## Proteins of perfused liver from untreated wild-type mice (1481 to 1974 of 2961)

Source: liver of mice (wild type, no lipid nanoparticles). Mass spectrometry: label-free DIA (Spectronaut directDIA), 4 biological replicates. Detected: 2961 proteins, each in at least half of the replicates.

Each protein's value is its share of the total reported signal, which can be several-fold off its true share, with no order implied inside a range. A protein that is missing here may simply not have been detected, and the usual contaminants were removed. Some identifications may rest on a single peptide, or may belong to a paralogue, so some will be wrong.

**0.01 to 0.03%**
  Aarsd1 [Q3THG9]
  Abcb4 [P21440]
  Abcb6 [Q9DC29]
  Abcb7 [Q61102]
  Abce1 [P61222]
  Abcg8 [Q9DBM0]
  Abracl [Q4KML4]
  Acacb [E9Q4Z2]
  Acad10 [Q8K370]
  Acnat1 [A2AKK5]
  Acnat2 [Q8BGG9]
  Acot8 [P58137]
  Acsf3 [Q3URE1]
  Acsl4 [Q9QUJ7]
  Actr1b [Q8R5C5]
  Acyp1 [P56376]
  Adsl [P54822]
  Adss2 [P46664]
  Afg3l2 [Q8JZQ2]
  Agpat3 [Q9D517]
  Ahcyl1 [Q80SW1]
  Ahsg [P29699]
  Aimp1 [P31230]
  Aimp2 [Q8R010]
  Akr1b1 [P45376]
  Akr1b8 [P45377]
  Akr1e2 [Q9DCT1]
  Alcam [Q61490]
  Aldoc [P05063]
  Alg5 [Q9DB25]
  Alyref [O08583]
  Anp32e [P97822]
  Anxa3 [O35639]
  Aox1 [O54754]
  Ap1g1 [P22892]
  Ap1m1 [P35585]
  Ap3s1 [Q9DCR2]
  Api5 [O35841]
  Apoa2 [P09813]
  Apoc3 [P33622]
  Apoh [Q01339]
  Apool [Q78IK4]
  Arcn1 [Q5XJY5]
  Arhgap1 [Q5FWK3]
  Arhgdib [Q61599]
  Arl8b [Q9CQW2]
  Arpc1a [Q9R0Q6]
  Arpc5 [Q9CPW4]
  Arrb1 [Q8BWG8]
  Arsb [P50429]
  Asah1 [Q9WV54]
  Asgr2 [P24721]
  Asph [Q8BSY0]
  Atad1 [Q9D5T0]
  Ate1 [Q9Z2A5]
  Atl2 [Q6PA06]
  Atp6v0d1 [P51863]
  Atp6v1h [Q8BVE3]
  Aup1 [P70295]
  Babam1 [Q3UI43]
  Bcl2l13 [P59017]
  Blmh [Q8R016]
  Bnip1 [Q6QD59]
  Bpgm [P15327]
  Brcc3 [P46737]
  Bri3bp [Q8BXV2]
  Btf3 [Q64152]
  Bub3 [Q9WVA3]
  C2cd2 [E9Q3C1]
  C8g [Q8VCG4]
  Calu [O35887]
  Capn2 [O08529]
  Carhsp1 [Q9CR86]
  Cars1 [Q9ER72]
  Ccs [Q9WU84]
  Cd1d1 [P11609]
  Cda [P56389]
  Cdh2 [P15116]
  Cdipt [Q8VDP6]
  Cdo1 [P60334]
  Cds2 [Q99L43]
  Cert1 [Q9EQG9]
  Chil3 [O35744]
  Chp1 [P61022]
  Ckb [Q04447]
  Ckm [P07310]
  Clcc1 [Q99LI2]
  Clec4f [P70194]
  Clu [Q06890]
  Cmah [Q61419]
  Cmtm8 [Q9CZR4]
  Cnot1 [Q6ZQ08]
  Cnpy2 [Q9QXT0]
  Colgalt1 [Q8K297]
  Copg1 [Q9QZE5]
  Copg2 [Q9QXK3]
  Cops3 [O88543]
  Cops4 [O88544]
  Cops5 [O35864]
  Cops6 [O88545]
  Cops7a [Q9CZ04]
  Cops8 [Q8VBV7]
  Coro1a [O89053]
  Coro7 [Q9D2V7]
  Cox6a1 [P43024]
  Cpne1 [Q8C166]
  Crat [P47934]
  Crk [Q64010]
  Cul4a [Q3TCH7]
  Cutc [Q9D8X1]
  Cyp2b19 [O55071]
  Cyp4b1 [Q64462]
  Cyp4f3 [Q99N16]
  Cyp8b1 [O88962]
  Czib [Q8BHG2]
  Dazap1 [Q9JII5]
  Dcaf11 [Q91VU6]
  Dctn2 [Q99KJ8]
  Ddx21 [Q9JIK5]
  Ddx6 [P54823]
  Denr [Q9CQJ6]
  Dhodh [O35435]
  Dnaja1 [P63037]
  Dnajb11 [Q99KV1]
  Dnajb4 [Q9D832]
  Dnajc11 [Q5U458]
  Dnm1l [Q8K1M6]
  Dolpp1 [Q9JMF7]
  Dpm1 [O70152]
  Dtd1 [Q9DD18]
  Dusp3 [Q9D7X3]
  Dync1h1 [Q9JHU4]
  Dync1li1 [Q8R1Q8]
  Edf1 [Q9JMG1]
  Eefsec [Q9JHW4]
  Ei24 [Q61070]
  Eif2a [Q8BJW6]
  Eif2b5 [Q8CHW4]
  Eif2s2 [Q99L45]
  Eif3g [Q9Z1D1]
  Eif3i [Q9QZD9]
  Eif3j1/Eif3j2 [Q3UGC7]
  Eif3k [Q9DBZ5]
  Eif3l [Q8QZY1]
  Eif5 [P59325]
  Emc1 [Q8C7X2]
  Emc3 [Q99KI3]
  Emc7 [Q9EP72]
  Enpep [P16406]
  Enpp1 [P06802]
  Eps15 [P42567]
  Eps8l2 [Q99K30]
  Ergic1 [Q9DC16]
  Erlin2 [Q8BFZ9]
  Esrp2 [Q8K0G8]
  Etnk2 [A7MCT6]
  Exosc4 [Q921I9]
  F11r [O88792]
  Fabp5 [Q05816]
  Fads1 [Q920L1]
  Fcgr2 [P08101]
  Fermt2 [Q8CIB5]
  Fgg [Q8VCM7]
  Fis1 [Q9CQ92]
  Fkbp8 [O35465]
  Flad1 [Q8R123]
  Fmo2 [Q8K2I3]
  G6pc1 [P35576]
  Gaa [P70699]
  Gale [Q8R059]
  Galt [Q03249]
  Gars1 [Q9CZD3]
  Gda [Q9R111]
  Gfm1 [Q8K0D5]
  Ghitm [Q91VC9]
  Gimap4 [Q99JY3]
  Gmppa [Q922H4]
  Gmppb [Q8BTZ7]
  Gmps [Q3THK7]
  Gna13 [P27601]
  Gnai2 [P08752]
  Gnas [P63094]
  Gnb1 [P62874]
  Gng12 [Q9DAS9]
  Gng5 [Q80SZ7]
  Gopc [Q8BH60]
  Gorasp2 [Q99JX3]
  Gpam [Q61586]
  Gphn [Q8BUV3]
  Gsn [P13020]
  Gusb [P12265]
  H1-3 [P43277]
  Hao1 [Q9WU19]
  Hax1 [O35387]
  Hdgf [P51859]
  Hexb [P20060]
  Hgsnat [Q3UDW8]
  Hic2 [Q9JLZ6]
  Higd1a [Q9JLR9]
  Hnrnpm [Q9D0E1]
  Hnrnpul1 [Q8VDM6]
  Hpn [O35453]
  Hsd3b7 [Q9EQC1]
  Hspa1b/Hspa1a [P17879]
  Iars1 [Q8BU30]
  Iars2 [Q8BIJ6]
  Ide [Q9JHR7]
  Idh3g [P70404]
  Ifi35 [Q9D8C4]
  Ighm [P01872]
  Ilf2 [Q9CXY6]
  Ilk [O55222]
  Impdh2 [P24547]
  Irgm1 [Q60766]
  Isoc2b [Q9DCC7]
  Ist1 [Q9CX00]
  Itih2 [Q61703]
  Keg1 [Q9DCY0]
  Kpna1 [Q60960]
  Kpna3 [O35344]
  Kpnb1 [P70168]
  Lamp1 [P11438]
  Lars1 [Q8BMJ2]
  Lclat1 [Q3UN02]
  Letm1 [Q9Z2I0]
  Lima1 [Q9ERG0]
  Lin7a [Q8JZS0]
  Lpp [Q8BFW7]
  Lyn [P25911]
  Lypla2 [Q9WTL7]
  Magt1 [Q9CQY5]
  Maip1 [Q8BHE8]
  Man1a1 [P45700]
  Man2a1 [P27046]
  Man2b1 [O09159]
  Maoa [Q64133]
  Map2k3 [O09110]
  Map4 [P27546]
  Mapk1 [P63085]
  Mapk3 [Q63844]
  Mapk9 [Q9WTU6]
  Mapre1 [Q61166]
  Marchf5 [Q3KNM2]
  Mars1 [Q68FL6]
  Mbl1 [P39039]
  Mcat [Q8R3F5]
  Mcfd2 [Q8K5B2]
  Mcts1 [Q9DB27]
  Memo1 [Q91VH6]
  Mesd [Q9ERE7]
  Mgat3 [Q10470]
  Mia2 [Q91ZV0]
  Mia3 [Q8BI84]
  Mib1 [Q80SY4]
  Micos13 [Q8R404]
  Mlec [Q6ZQI3]
  Mocs1 [Q5RKZ7]
  Mov10 [P23249]
  Mrc1 [Q61830]
  Mrpl24 [Q9CQ06]
  Mrpl37 [Q921S7]
  Mrpl39 [Q9JKF7]
  Mrpl4 [Q9DCU6]
  Mrpl45 [Q9D0Q7]
  Mrpl46 [Q9EQI8]
  Mrps18b [Q99N84]
  Mrps27 [Q8BK72]
  Mrps28 [Q9CY16]
  Mrps34 [Q9JIK9]
  Msmo1 [Q9CRA4]
  mt-Nd2 [P03893]
  Mtfp1 [Q9CRB8]
  Mtnd5 [P03921]
  Mug1 [P28665]
  Mydgf [Q9CPT4]
  Myo1b [P46735]
  Myo1c [Q9WTI7]
  Myo6 [Q64331]
  Naa15 [Q80UM3]
  Naa50 [Q6PGB6]
  Nae1 [Q8VBW6]
  Nags [Q8R4H7]
  Nanp [Q9CPT3]
  Nans [Q99J77]
  Nceh1 [Q8BLF1]
  Ncln [Q8VCM8]
  Ndufa7 [Q9Z1P6]
  Ndufv3 [Q8BK30]
  Nedd8 [P29595]
  Npepl1 [Q6NSR8]
  Npepps [Q11011]
  Npm3 [Q9CPP0]
  Nsf [P46460]
  Nt5c [Q9JM14]
  Nucb1 [Q02819]
  Nudc [O35685]
  Nudcd2 [Q9CQ48]
  Nudt12 [Q9DCN1]
  Nudt5 [Q9JKX6]
  Odr4 [Q4PJX1]
  Opa1 [P58281]
  Osbpl1a [Q91XL9]
  Osgep [Q8BWU5]
  Oxsm [Q9D404]
  Pacsin2 [Q9WVE8]
  Pacsin3 [Q99JB8]
  Pafah1b1 [P63005]
  Pafah1b3 [Q61205]
  Pafah2 [Q8VDG7]
  Paip1 [Q8VE62]
  Pak2 [Q8CIN4]
  Pals2 [Q9JLB0]
  Parp3 [Q3ULW8]
  Parp9 [Q8CAS9]
  Parva [Q9EPC1]
  Pcyox1 [Q9CQF9]
  Pcyt1a [P49586]
  Pdcd4 [Q61823]
  Pdhx [Q8BKZ9]
  Pdlim1 [O70400]
  Pdlim5 [Q8CI51]
  Pea15 [Q62048]
  Pex3 [Q9QXY9]
  Pex5 [O09012]
  Pfkfb1 [P70266]
  Pgp [Q8CHP8]
  Picalm [Q7M6Y3]
  Pik3ap1 [Q9EQ32]
  Pik3r1 [P26450]
  Pitpna [P53810]
  Pla2g15 [Q8VEB4]
  Plbd1 [Q8VCI0]
  Plin3 [Q9DBG5]
  Pmvk [Q9D1G2]
  Ppid [Q9CR16]
  Ppp1ca [P62137]
  Ppp1r7 [Q3UM45]
  Ppp4r3a [Q6P2K6]
  Prcp [Q7TMR0]
  Preb [Q9WUQ2]
  Prep [Q9QUR6]
  Prkaa2 [Q8BRK8]
  Prkaca [P05132]
  Prkar2a [P12367]
  Prmt5 [Q8CIG8]
  Prps2 [Q9CS42]
  Prpsap2 [Q8R574]
  Psmb7 [P70195]
  Psmd14 [O35593]
  Psmd7 [P26516]
  Ptbp3 [Q8BHD7]
  Ptcd3 [Q14C51]
  Purb [O35295]
  Pxmp4 [Q9JJW0]
  Pygb [Q8CI94]
  UPF0598 protein C8orf82 homolog (Q8VE95)
  Uncharacterized protein C2orf72 homolog (Q9CYS6)
  Qars1 [Q8BML9]
  Rab32 [Q9CZE3]
  Rabggta [Q9JHK4]
  Rad23a [P54726]
  Ranbp1 [P34022]
  Rap1a [P62835]
  Rap2c [Q8BU31]
  Rbbp4 [Q60972]
  Rbm39 [Q8VH51]
  Retsat [Q64FW2]
  Rmdn2 [Q8BSE0]
  Rpe [Q8VEE0]
  Rpl37a [P61514]
  Rps15 [P62843]
  Rps29 [P62274]
  Rras2 [P62071]
  Rsu1 [Q01730]
  Rtcb [Q99LF4]
  Rufy3 [Q9D394]
  S100a6 [P14069]
  Samhd1 [Q60710]
  Sar1a [P36536]
  Scamp3 [O35609]
  Scarb2 [O35114]
  Scd1 [P13516]
  Sco1 [Q5SUC9]
  Sco2 [Q8VCL2]
  Scpep1 [Q920A5]
  Scyl2 [Q8CFE4]
  Sec23b [Q9D662]
  Sec62 [Q8BU14]
  Sec63 [Q8VHE0]
  Selenoo [Q9DBC0]
  Sephs1 [Q8BH69]
  Sepsecs [Q6P6M7]
  Serbp1 [Q9CY58]
  Serpina3n [Q91WP6]
  Serpinf2 [Q61247]
  Sgpl1 [Q8R0X7]
  Sirt5 [Q8K2C6]
  Skp1 [Q9WTX5]
  Slc16a1 [P53986]
  Slc26a1 [P58735]
  Slc35a3 [Q8R1T4]
  Slc35d1 [A2AKQ0]
  Slc38a4 [Q8R1S9]
  Slc39a4 [Q78IQ7]
  Slc47a1 [Q8K0H1]
  Slc4a1 [P04919]
  Slco1a4 [Q9EP96]
  Smpd2 [O70572]
  Snrnp70 [Q62376]
  Snrpa [Q62189]
  Snrpa1 [P57784]
  Snrpd2 [P62317]
  Sntb1 [Q99L88]
  Snx5 [Q9D8U8]
  Snx6 [Q6P8X1]
  Snx9 [Q91VH2]
  Spryd4 [Q91WK1]
  Sptan1 [P16546]
  Sqle [P52019]
  Srm [Q64674]
  Srp14 [P16254]
  Srp68 [Q8BMA6]
  Srsf4 [Q8VE97]
  Srsf5 [O35326]
  Ssb [P32067]
  Stat5b [P42232]
  Stbd1 [Q8C7E7]
  Stim1 [P70302]
  Strap [Q9Z1Z2]
  Sts [P50427]
  Stt3b [Q3TDQ1]
  Sugt1 [Q9CX34]
  Sult1c2 [Q9D939]
  Taok3 [Q8BYC6]
  Tat [Q8QZR1]
  Tbcb [Q9D1E6]
  Tbcel [Q8C5W3]
  Tbrg4 [Q91YM4]
  Tdo2 [P48776]
  Timm13 [P62075]
  Timm17b [Q9Z0V7]
  Timm44 [O35857]
  Timm50 [Q9D880]
  Tlcd4 [Q8CGF5]
  Tm9sf2 [P58021]
  Tm9sf3 [Q9ET30]
  Tmbim6 [Q9D2C7]
  Tmem11 [Q8BK08]
  Tmem120a [Q8C1E7]
  Tmem126a [Q9D8Y1]
  Tmem135 [Q9CYV5]
  Tmem14c [Q9CQN6]
  Tmlhe [Q91ZE0]
  Tnpo1 [Q8BFY9]
  Tomm40 [Q9QYA2]
  Tp53rkb [Q99PW4]
  Tpt1 [P63028]
  Tra2b [P62996]
  Trabd [Q99JY4]
  Trappc3 [O55013]
  Trim28 [Q62318]
  Tsfm [Q9CZR8]
  Txndc12 [Q9CQU0]
  Txndc9 [Q9CQ79]
  Txnrd2 [Q9JLT4]
  U2af2 [P26369]
  Uba3 [Q8C878]
  Ube2j1 [Q9JJZ4]
  Ubqln1 [Q8R317]
  Ubxn4 [Q8VCH8]
  Uchl3 [Q9JKB1]
  Uchl5 [Q9WUP7]
  Ufc1 [Q9CR09]
  Ufm1 [P61961]
  Ufsp2 [Q99K23]
  Uggt1 [Q6P5E4]
  Ugt3a1 [Q3UP75]
  Umps [P13439]
  Upf1 [Q9EPU0]
  Upp2 [Q8CGR7]
  Uso1 [Q9Z1Z0]
  Usp10 [P52479]
  Usp14 [Q9JMA1]
  Vamp3/Vamp2 [P63024]
  Vps35 [Q9EQH3]
  Vps4b [P46467]
  Vtn [P29788]
  Wars1 [P32921]
  Wdr11 [Q8K1X1]
  Yars1 [Q91WQ3]
  Ybx1 [P62960]
  Yipf5 [Q9EQQ2]
  Ywhah [P68510]
  Znf207 [Q9JMD0]